Title: Tm4sf20 – Transmembrane 4 L6 family member 20, Mus musculus

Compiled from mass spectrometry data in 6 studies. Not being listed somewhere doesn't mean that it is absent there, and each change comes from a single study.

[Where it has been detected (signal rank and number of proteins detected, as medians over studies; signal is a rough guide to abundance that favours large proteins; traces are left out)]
• small intestine	rank 4700 of 6900 (1 study)
• colon	rank 5600 of 9400 (2 studies, 5300 to 6000)

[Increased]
• cultured Kras-driven mouse cancer cells (PMXS vector control line); 24 h starvation vs untreated: 3x (n=3)
• EpCAM+ colonic epithelial cells sorted from distal colon of C57BL/6 mice; wild-type C. rodentium-attached cells (6 dpi) vs uninfected: 1.4x (n=3)
• EpCAM+ colonic epithelial cells sorted from distal colon of C57BL/6 mice; CRM12 C. rodentium-attached cells (6 dpi) vs uninfected: 1.4x (n=3)
• EpCAM+ colonic epithelial cells sorted from distal colon of C57BL/6 mice; C. rodentium-attached vs non-attached cells, wild-type infection at 6 dpi: 1.7x (n=3)
• EpCAM+ colonic epithelial cells sorted from distal colon of C57BL/6 mice; C. rodentium-attached vs non-attached cells, CRM12 infection at 6 dpi: 1.6x (n=3)
• mini-gut organoids grown from mouse Lgr5+ intestinal stem cells in Matrigel; differentiated enterocyte-like state (Wnt inhibition with IWP-2) vs crypt-like state (Wnt stimulation with CHIR99021): 20x (n=3)
• mini-gut organoids grown in Matrigel from mouse Lgr5+ intestinal stem cells; differentiated (Wnt inhibition, IWP-2) vs crypt-like (Wnt stimulation, CHIR99021): 20x (n=3)